**STK19, Serine/threonine kinase 19 in Homo sapiens**

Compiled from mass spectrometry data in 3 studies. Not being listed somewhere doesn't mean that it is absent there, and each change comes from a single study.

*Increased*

* human Flp-In T-REx HEK293 cells inducibly expressing V5-FLAG-tagged GCase or empty vector | L444P GCase overexpression vs empty vector | 1.4x (n=2)
* human iPSC-derived cardiomyocytes | day 60 vs day 5 of maturation, cTnC D65A mutant | 2x (n=3)

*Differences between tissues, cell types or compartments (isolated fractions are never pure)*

* Homo sapiens CD4+ T cells | nucleus vs cytosol, resting cells | 2.9x higher (n=3)